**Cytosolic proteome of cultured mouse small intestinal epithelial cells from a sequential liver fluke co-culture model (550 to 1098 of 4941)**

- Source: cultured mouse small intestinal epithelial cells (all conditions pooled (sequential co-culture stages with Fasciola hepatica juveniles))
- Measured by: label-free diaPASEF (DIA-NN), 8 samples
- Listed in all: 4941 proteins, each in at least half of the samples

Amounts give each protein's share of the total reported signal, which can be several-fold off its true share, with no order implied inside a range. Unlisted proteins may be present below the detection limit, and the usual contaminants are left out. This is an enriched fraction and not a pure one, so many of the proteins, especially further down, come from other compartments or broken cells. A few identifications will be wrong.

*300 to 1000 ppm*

| Gene name | Usual location |
| --- | --- |
| Abcb1a | cell membrane and apical cell membrane |
| Actr3 | cytoplasm and cytoskeleton |
| Anxa7 |  |
| Ap2b1 | cell membrane and membrane |
| Asah2 | cell membrane and membrane raft |
| Bzw1 |  |
| Cars1 | cytoplasm |
| Cbx1 | nucleus |
| Cnpy2 | endoplasmic reticulum |
| Coro1b | cytoplasm and cytoskeleton |
| Coro1c | cell membrane and cell projection |
| Csad |  |
| Ctnna1 | cytoplasm and cytoskeleton |
| Dbi | endoplasmic reticulum and Golgi |
| Ddah2 | cytoplasm and mitochondrion |
| Dhx9 | nucleus and nucleoplasm |
| Dnm1l | cytoplasm and cytosol |
| Eif2s2 | cytoplasm and cytosol |
| Ephx1 | microsome membrane and endoplasmic reticulum |
| Ero1a | endoplasmic reticulum and Golgi |
| Etf1 | cytoplasm |
| Fam136a |  |
| Fen1 | nucleus and nucleolus |
| Gart |  |
| Gsr | mitochondrion and cytoplasm |
| H1-0 | nucleus and chromosome |
| Hprt1 | cytoplasm |
| Ide | cytoplasm and cytosol |
| Impa1 | cytoplasm |
| Itga3 | cell membrane and cell projection |
| Jup | cell junction and adherens junction |
| Kpna2 | cytoplasm and nucleus |
| Lars1 | cytoplasm |
| Lta4h | cytoplasm |
| Mapk1 | cytoplasm and cytoskeleton |
| Mapre1 | cytoplasm and cytoskeleton |
| Mbnl2 | nucleus and cytoplasm |
| Mcm5 | nucleus and chromosome |
| Me1 | cytoplasm |
| Myh11/Myh9 | melanosome and cytoplasm |
| Myh14 |  |
| Nars1 | cytoplasm |
| Niban2 | cytoplasm and cytosol |
| Paics |  |
| Pakap |  |
| Pdcd6ip | cytoplasm and cytosol |
| Pfdn6 |  |
| Plaa | nucleus and cytoplasm |
| Ppa1 | cytoplasm |
| Qdpr |  |
| Rbm3 | nucleus and cytoplasm |
| Rps15 | cytoplasm |
| Sars1 | cytoplasm and nucleus |
| Sec31a | cytoplasm and cytoplasmic vesicle |
| Septin2 | cytoplasm and cytoskeleton |
| Septin7 | cytoplasm and chromosome |
| Shank3 | cytoplasm and synapse |
| Skp1 |  |
| Sparc | secreted and extracellular space |
| Ssrp1 | nucleus and chromosome |
| Tpd52l2 |  |
| Trappc12 | endoplasmic reticulum and nucleus |
| Trappc3 | Golgi and endoplasmic reticulum |
| Ube2k | cytoplasm |
| Usp14 | cytoplasm and cell membrane |
| Wars1 | cytoplasm |

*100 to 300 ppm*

| Gene | Usual location |
| --- | --- |
| Abcb1b/Abcb1a | cell membrane and apical cell membrane |
| Abce1 | cytoplasm and mitochondrion |
| Abcf1 | cytoplasm and nucleus |
| Abcf2 |  |
| Acaca | cytoplasm and cytosol |
| Acat2 | cytoplasm and cytosol |
| Acbd3 | Golgi and mitochondrion |
| Acot7 | cytoplasm and cytosol |
| Acp6 | mitochondrion |
| Actbl2 | cytoplasm and cytoskeleton |
| Actg2 | cytoplasm and cytoskeleton |
| Adk | nucleus and cytoplasm |
| Adrm1 | cytoplasm and nucleus |
| Adsl |  |
| Afdn | cell junction and adherens junction |
| Aga | lysosome |
| Ahcyl1 | endoplasmic reticulum and cytoplasm |
| Aimp1 | nucleus and cytoplasm |
| Aimp2 | cytoplasm and cytosol |
| Aip | cytoplasm |
| Ak1 | cytoplasm |
| Alad | cytoplasm and cytosol |
| Aldh9a1 | cytoplasm and cytosol |
| Alyref | nucleus and cytoplasm |
| Anapc1 |  |
| Ankfy1 | cytoplasm and endosome membrane |
| Anp32a | nucleus and cytoplasm |
| Anxa11 | cytoplasm and melanosome |
| Ap1b1/Ap2b1 | cytoplasmic vesicle and clathrin-coated vesicle membrane |
| Ap2a1 | cell membrane and membrane |
| Ap2m1 | cell membrane and membrane |
| Apex1 | nucleus and nucleolus |
| Api5 | nucleus and cytoplasm |
| Arf5 | Golgi and cytoplasm |
| Arg1 | cytoplasm and cytoplasmic granule |
| Arhgdib | cytoplasm and cytosol |
| Arl2 | mitochondrion and cytoplasm |
| Arl3 | Golgi and cytoplasm |
| Arl6ip5 | endoplasmic reticulum and cell membrane |
| Arl8b | late endosome membrane and lysosome |
| Arpc5l | cytoplasm and cytoskeleton |
| Arsb | lysosome and cell surface |
| Asns |  |
| Ass1 | cytoplasm and cytosol |
| Atp2a2 | endoplasmic reticulum and sarcoplasmic reticulum membrane |
| Atp5f1d | mitochondrion |
| Atp5f1e | mitochondrion |
| Atp6v1a | cytoplasm and cytosol |
| Atp6v1e1 | apical cell membrane and cytoplasmic vesicle |
| Bag6 | cytoplasm and cytosol |
| Banf1 | nucleus and chromosome |
| Bax | mitochondrion and cytoplasm |
| Bles03 |  |
| Blvra | cytoplasm and cytosol |
| Bola2 | cytoplasm and nucleus |
| Bpnt1 |  |
| Bub3 | nucleus and chromosome |
| Ca2 | cytoplasm and cell membrane |
| Cab39 | cytoplasm |
| Cacybp | nucleus and cytoplasm |
| Camk2d | cell membrane and sarcolemma |
| Canx | endoplasmic reticulum and mitochondrion |
| Capza2 |  |
| Carhsp1 | cytoplasm and p-body |
| Carm1 | nucleus and cytoplasm |
| Cav1 | Golgi and cell membrane |
| Cbr1 | cytoplasm |
| Cbx5 | nucleus and chromosome |
| Ccnd1 | nucleus and cytoplasm |
| Cd44 | cell membrane and cell projection |
| Cd68 | endosome membrane and lysosome |
| Cd93 | cell membrane |
| Cdc16 |  |
| Cdc42 | cell membrane and midbody |
| Cdc42bpb | cytoplasm and cell membrane |
| Cdk1 | nucleus and cytoplasm |
| Cdk4 | cytoplasm and nucleus |
| Cdk9 | nucleus and cytoplasm |
| Celf1 | nucleus and cytoplasm |
| Chac2 | cytoplasm and cytosol |
| Chchd2 | nucleus and mitochondrion |
| Ckap5 | cytoplasm and cytoskeleton |
| Ckb | cytoplasm and cytosol |
| Clic4 | cytoplasm and cytoskeleton |
| Cnbp | nucleus and cytoplasm |
| Cnn2 |  |
| Cnot1 | cytoplasm and p-body |
| Cobl | cell membrane and cytoplasm |
| Col1a2 | secreted and extracellular space |
| Commd2 | cytoplasm |
| Copg1 | cytoplasm and cytosol |
| Cops2 | cytoplasm and nucleus |
| Cops3 | cytoplasm and nucleus |
| Cops4 | cytoplasm and nucleus |
| Cops5 | cytoplasm and cytosol |
| Cops6 | cytoplasm and nucleus |
| Cops7a | cytoplasm and nucleus |
| Copz1 | cytoplasm and Golgi |
| Coro7 | Golgi and cytoplasmic vesicle |
| Cox4i1 | mitochondrion |
| Cpne1 | nucleus and cytoplasm |
| Cpne3 | nucleus and cytoplasm |
| Cpox | mitochondrion |
| Crk | cytoplasm and cell membrane |
| Csde1 | cytoplasm and stress granule |
| Csnk2a1 | nucleus |
| Csnk2b | nucleus |
| Ctbp1 | cytoplasm and nucleus |
| Ctnnbl1 | nucleus |
| Ctnnd1 | cell junction and adherens junction |
| Ctsh | lysosome |
| Cttnbp2nl | cell projection and lamellipodium |
| Cul3 | nucleus and Golgi |
| Cyfip2/Cyfip1 | cytoplasm and nucleus |
| Dbn1 | cytoplasm and cell projection |
| Dbnl | cytoplasm and cytoskeleton |
| Dcaf8 | nucleus and cytoplasm |
| Dcps | cytoplasm and nucleus |
| Dctn2 | cytoplasm and cytoskeleton |
| Dctn3 | cytoplasm and cytoskeleton |
| Ddost | endoplasmic reticulum |
| Ddx17 | nucleus and nucleolus |
| Ddx21 | nucleus and nucleolus |
| Ddx39b | nucleus and cytoplasm |
| Ddx3x | cell membrane and nucleus |
| Dhfr | mitochondrion and cytoplasm |
| Dhx15 | nucleus and nucleolus |
| Dnaja1 | membrane and cytoplasm |
| Dnajc8 | nucleus |
| Dnpep | cytoplasm |
| Dpp3 | cytoplasm and cytosol |
| Drg1 | nucleus and cytoplasm |
| Drg2 | nucleus and cytoplasm |
| Dync1li1 | cytoplasm and chromosome |
| Ecpas | endoplasmic reticulum and endosome |
| Edc4 | cytoplasm and p-body |
| Ehd2 | cell membrane and membrane |
| Ehd3/Ehd1 | recycling endosome membrane and cell membrane |
| Eif1a | cytoplasm |
| Eif1ax | cytoplasm |
| Eif2a |  |
| Eif2b4 | cytoplasm and cytosol |
| Eif3g | cytoplasm and nucleus |
| Eif3m | cytoplasm |
| Eif4a3 | nucleus and cytoplasm |
| Eif4g2 |  |
| Eif4g3 |  |
| Eif4h | cytoplasm and perinuclear region |
| Eif5b | cytoplasm |
| Eml1 | cytoplasm and perinuclear region |
| Eml2 | cytoplasm and cytoskeleton |
| Epb41l2 | cytoplasm and cytoskeleton |
| Erh | nucleus |
| Etfa | mitochondrion |
| Etfb | mitochondrion |
| Ethe1 | cytoplasm and nucleus |
| Ewsr1 | nucleus and cytoplasm |
| Ezr | apical cell membrane and cell projection |
| F11r | cell junction and tight junction |
| Farsa | cytoplasm |
| Fbl | nucleus and nucleolus |
| Fdps | cytoplasm |
| Fhl3 | nucleus and cytoplasm |
| Fkbp2 | endoplasmic reticulum |
| Fkbp5 | cytoplasm and nucleus |
| Fkbp9 | endoplasmic reticulum |
| Fubp1 | nucleus |
| Fubp3 |  |
| Fxr1 | cytoplasm and cytoplasmic ribonucleoprotein granule |
| Gaa | lysosome |
| Gale |  |
| Galns | lysosome |
| Gclm |  |
| Gcn1 | cytoplasm |
| Gfus |  |
| Glud1 | mitochondrion and endoplasmic reticulum |
| Gmfb |  |
| Gnai2 | cytoplasm and cytoskeleton |
| Gnas | cell membrane and apical cell membrane |
| Gnb1 |  |
| Gnb2 | cytoplasm and perinuclear region |
| Gpx1 | cytoplasm and mitochondrion |
| Grb2 | nucleus and cytoplasm |
| Grhpr |  |
| Grpel1 | mitochondrion |
| Gsn | cytoplasm and cytoskeleton |
| Gspt1 |  |
| Gspt2/Gspt1 | cytoplasm |
| Gstm1 | cytoplasm |
| Gstm2 | cytoplasm |
| Gusb | lysosome and endoplasmic reticulum |
| Gyg1 | cytoplasm and nucleus |
| H60b | cell membrane |
| Hadh | mitochondrion and nucleus |
| Hadhb | mitochondrion and endoplasmic reticulum |
| Hars1 | cytoplasm |
| Hectd1 |  |
| Hmgb2 | nucleus and chromosome |
| Hnrnpc | nucleus |
| Hnrnpd | nucleus and cytoplasm |
| Hnrnpl | nucleus and nucleoplasm |
| Hnrnpm | nucleus |
| Hpcal1 | membrane |
| Hspa12b |  |
| Htatsf1 | nucleus and chromosome |
| Hyou1 | endoplasmic reticulum |
| Icam2 | membrane and cell projection |
| Idh1 | cytoplasm and cytosol |
| Idh3a | mitochondrion |
| Idi1 | peroxisome |
| Inf2 | cytoplasm and perinuclear region |
| Inpp5d | cytoplasm and cell membrane |
| Inpp5f | membrane and clathrin-coated pit |
| Ipo4 | cytoplasm and nucleus |
| Ipo9 | cytoplasm and nucleus |
| Iqgap2 |  |
| Itga5 | cell membrane and cell junction |
| Kank3 |  |
| Kdm1a | nucleus and chromosome |
| Khsrp | nucleus and cytoplasm |
| Kif21a | cytoplasm and cytoskeleton |
| Kif5a/Kif5b | cytoplasm and perinuclear region |
| Kif5b | cytoplasm and cytoskeleton |
| Kpna3 | cytoplasm and nucleus |
| Lamp1 | lysosome and endosome membrane |
| Larp4 | cytoplasm and stress granule |
| Lcp1 | cytoplasm and cytoskeleton |
| Lims1 | cell junction and focal adhesion |
| Lrrc47 |  |
| Lrrc59 | microsome membrane and endoplasmic reticulum |
| Lsm3 | nucleus |
| Lsm4 | nucleus |
| Lsm6 | cytoplasm and nucleus |
| Lsm7 | nucleus |
| Lsm8 | nucleus |
| Lyve1 | membrane |
| Macf1 | cytoplasm and cytoskeleton |
| Magoh/Magohb | nucleus and cytoplasm |
| Map1b | cytoplasm and cytoskeleton |
| Map1s | nucleus and cytoplasm |
| Map2k1 | cytoplasm and cytoskeleton |
| Map4 | cytoplasm and cytoskeleton |
| Mapk14 | cytoplasm and nucleus |
| Mapk3 | cytoplasm and nucleus |
| Mars1 | cytoplasm and cytosol |
| Mat2a |  |
| Mat2b |  |
| Memo1 |  |
| Mesd | endoplasmic reticulum |
| Mix23 |  |
| Mob1b/Mob1a | cytoplasm and nucleus |
| Mta2 | nucleus |
| Mtco2 | mitochondrion |
| Mvd | cytoplasm |
| Mvp | cytoplasm and nucleus |
| Myadm | membrane |
| Mybbp1a | nucleus and nucleolus |
| Mycbp | cytoplasm and nucleus |
| Mydgf | secreted and endoplasmic reticulum |
| Myo1c | cytoplasm and nucleus |
| Myof | cell membrane and nucleus |
| Naa10 | cytoplasm and nucleus |
| Naa15 | cytoplasm and nucleus |
| Naa25 | cytoplasm |
| Naga | lysosome |
| Nampt | nucleus and cytoplasm |
| Nans | cytoplasm |
| Nap1l1 | nucleus and cytoplasm |
| Nap1l4 | nucleus and cytoplasm |
| Nasp | cytoplasm and nucleus |
| Nat10 | nucleus and nucleolus |
| Nenf | secreted and extracellular space |
| Nherf1 | cytoplasm and apical cell membrane |
| Nisch | cell membrane and cytoplasm |
| Nmral1 | cytoplasm and perinuclear region |
| Nmt1 | cytoplasm and cytosol |
| Nolc1 | nucleus and nucleolus |
| Nono | nucleus and nucleolus |
| Nop56 | nucleus and nucleolus |
| Nos3 | membrane and caveola |
| Npepl1 |  |
| Npepps | cytoplasm and cytosol |
| Nras/Kras/Hras | cell membrane and Golgi |
| Nrbp1 | cytoplasm and cell cortex |
| Nrdc | mitochondrion and cell projection |
| Nsun2 | nucleus and nucleolus |
| Nudcd2 | chromosome and centromere |
| Nufip2 | nucleus and cytoplasm |
| Nup93 | nucleus and nuclear pore complex |
| Oat | mitochondrion |
| Oga | cytoplasm and nucleus |
| Ogdh | mitochondrion and nucleus |
| Oxct1 | mitochondrion |
| P4ha1 | endoplasmic reticulum |
| Pabpc4 |  |
| Pacsin2 | cytoplasm and cytoskeleton |
| Paip1 | cytoplasm |
| Pak2 | cytoplasm and nucleus |
| Palld | cytoplasm and cytoskeleton |
| Papss1 |  |
| Pck2 | mitochondrion |
| Pcnp | nucleus |
| Pdcd10 | cytoplasm and Golgi |
| Pdcd6 | endoplasmic reticulum and cytoplasmic vesicle |
| Pdlim5 | postsynaptic density and presynapse |
| Pdxdc1 |  |
| Pecam1 | cell membrane and membrane raft |
| Pfas | cytoplasm |
| Pfkl | cytoplasm |
| Pfn2 | cytoplasm and cytoskeleton |
| Pgls | cytoplasm |
| Pgp |  |
| Phb2 | mitochondrion and cytoplasm |
| Pitpna | cytoplasm and nucleus |
| Pitpnb | Golgi and endoplasmic reticulum |
| Pklr |  |
| Plcg1 | cell projection and lamellipodium |
| Pml | nucleus and nucleoplasm |
| Pmm2 | cytoplasm |
| Pofut2 | endoplasmic reticulum and Golgi |
| Polr1c | nucleus and cytoplasm |
| Ppat |  |
| Ppm1g | nucleus and membrane |
| Ppp1cc | cytoplasm and nucleus |
| Ppp1r18 | cytoplasm and cytoskeleton |
| Ppp1r7 | nucleus |
| Ppp1r9b | cytoplasm and cytoskeleton |
| Ppp2r2a |  |
| Ppt2 | lysosome |
| Prdx3 | mitochondrion and cytoplasm |
| Prep | cytoplasm |
| Prkar2b | cytoplasm and cell membrane |
| Prmt5 | cytoplasm and nucleus |
| Prpf19 | nucleus and nucleoplasm |
| Prps1 |  |
| Prps1l1 |  |
| Prps2 |  |
| Prrc2c | cytoplasm and stress granule |
| Psma2 | cytoplasm and nucleus |
| Psmd9 |  |
| Psme2 |  |
| Psph | cytoplasm and cytosol |
| Ptk2 | cell junction and focal adhesion |
| Pttg1ip | cell membrane and cytoplasm |
| Puf60 | nucleus |
| Purb | nucleus |
| Qars1 | cytoplasm and cytosol |
| Rab18 | endoplasmic reticulum and Golgi |
| Rab1a | Golgi and endoplasmic reticulum |
| Rab21 | endoplasmic reticulum and Golgi |
| Rab33b | Golgi and preautophagosomal structure membrane |
| Rab35 | cell membrane and membrane |
| Rab5c | cell membrane and early endosome membrane |
| Rab6a | Golgi and cytoplasmic vesicle |
| Raly | nucleus |
| Ranbp3 | cytoplasm and nucleus |
| Rap1gds1 | cytoplasm and cytosol |
| Rasip1 | cytoplasm and perinuclear region |
| Rbm39 | nucleus |
| Rbx1 | cytoplasm and nucleus |
| Rcn1 | endoplasmic reticulum |
| Rdx | cell membrane and cytoplasm |
| Reep5 | endoplasmic reticulum and sarcoplasmic reticulum membrane |
| Rexo2 | mitochondrion and cytoplasm |
| Rheb | endomembrane system and lysosome |
| Rhoa | cell membrane and cytoplasm |
| Rida | cytoplasm and nucleus |
| Rnpep | secreted |
| Rock2 | cytoplasm and cell membrane |
| Rpl22l1 |  |
| Rpl37a | cytoplasm |
| Rpl38 | cytoplasm |
| Rpl39 | cytoplasm |
| Rplp1 |  |
| Rps24 | cytoplasm and nucleus |
| Rps29 | cytoplasm and cytosol |
| Rragc | cytoplasm and nucleus |
| Rrm1 | cytoplasm |
| Rsu1 |  |
| Rtn3 | endoplasmic reticulum and Golgi |
| S100a11 | cytoplasm and nucleus |
| S100a13 | cytoplasm and secreted |
| Sarnp | nucleus |
| Sart3 | nucleus and nucleoplasm |
| Scpep1 | secreted |
| Sec13 | cytoplasmic vesicle and copii-coated vesicle membrane |
| Sepsecs | cytoplasm |
| Septin11 | cytoplasm and cytoskeleton |
| Setd3 | cytoplasm and nucleus |
| Sf3a3 | nucleus |
| Sf3b2 | nucleus |
| Sf3b3 | nucleus |
| Sfpq | nucleus and cytoplasm |
| Sgta | cytoplasm and nucleus |
| Sh3bgrl | cytoplasm and cytosol |
| Skic8 | nucleus and cytoplasm |
| Slc25a4/Slc25a5 | mitochondrion and membrane |
| Slc2a1 | cell membrane and photoreceptor inner segment |
| Slk | cytoplasm |
| Smc2 | nucleus and cytoplasm |
| Smtn | cytoplasm and cytoskeleton |
| Snrnp200 | nucleus |
| Snrpa | nucleus |
| Snrpa1 | nucleus |
| Snrpd1 | cytoplasm and cytosol |
| Snu13 | nucleus and nucleolus |
| Snx2 | early endosome membrane and cell projection |
| Snx3 | early endosome and cytoplasmic vesicle |
| Snx9 | cytoplasmic vesicle membrane and cell membrane |
| Sod2 | mitochondrion |
| Spr | cytoplasm |
| Sptbn1 | cytoplasm and cytoskeleton |
| Srp68 | cytoplasm and nucleus |
| Srrt | nucleus and nucleoplasm |
| Srsf3 | nucleus and cytoplasm |
| Srsf5 | nucleus |
| Stmn1 | cytoplasm and cytoskeleton |
| Strap | cytoplasm and nucleus |
| Stub1 | cytoplasm and nucleus |
| Sumf2 | endoplasmic reticulum |
| Supt16h | nucleus and chromosome |
| Tardbp | nucleus and cytoplasm |
| Tcaf2 | cell membrane |
| Tcea1 | nucleus |
| Tgm2 | cytoplasm and cytosol |
| Thbd | membrane |
| Thop1 | cytoplasm |
| Thumpd1 |  |
| Tia1/Tial1 | nucleus and cytoplasm |
| Tjp1 | cell membrane and cell junction |
| Tjp2 | cell junction and adherens junction |
| Tma7 |  |
| Tmod3 | cytoplasm and cytoskeleton |
| Tmsb4x | cytoplasm and cytoskeleton |
| Tnpo1 | cytoplasm and nucleus |
| Tnpo2 | cytoplasm and nucleus |
| Tnpo3 | nucleus and cytoplasm |
| Tpd52 |  |
| Tpp1 | lysosome and melanosome |
| Trim16 | cytoplasm |
| Tsn | cytoplasm and nucleus |
| Tsnax | cytoplasm and perinuclear region |
| Ttc1 |  |
| Ttc9 |  |
| Ttll12 | cytoplasm and midbody |
| Tubb2a/Tubb2b | cytoplasm and cytoskeleton |
| Tubg1 | cytoplasm and cytoskeleton |
| Tufm | mitochondrion |
| Twf1 | cytoplasm and cytoskeleton |
| Txndc17 | cytoplasm |
| Txndc5 | endoplasmic reticulum |
| Txndc9 | cytoplasm and nucleus |
| U2af2 | nucleus |
| Uap1l1 |  |
| Ube2l3 | nucleus and cytoplasm |
| Ube2m |  |
| Ube2z | cytoplasm and nucleus |
| Ubl5 | cytoplasm and nucleus |
| Ubqln2 | cytoplasm and nucleus |
| Ubr4 | cytoplasm and cytoskeleton |
| Ubxn1 | cytoplasm |
| Uchl5 | cytoplasm and nucleus |
| Ufd1 | nucleus and cytoplasm |
| Ugdh |  |
| Uggt1 | endoplasmic reticulum |
| Umps |  |
| Upf1 | cytoplasm and p-body |
| Upp1 |  |
| Uso1 | cytoplasm and cytosol |
| Usp9x | cytoplasm and cytosol |
| Vasp | cytoplasm and cytoskeleton |
| Vbp1 | cytoplasm and nucleus |
| Vdac2 | mitochondrion and membrane |
| Vps25 | cytoplasm and endosome membrane |
| Vps26a | cytoplasm and endosome membrane |
| Vps29 | cytoplasm and membrane |
| Vta1 | cytoplasm and endosome membrane |
| Wbp2 | cytoplasm and nucleus |
| Wdr26 | cytoplasm and nucleus |
| Wdr77 | nucleus and cytoplasm |
| Wnk1 | cytoplasm and nucleus |
| Yars1 | cytoplasm and nucleus |
| Znrd2 | cytoplasm |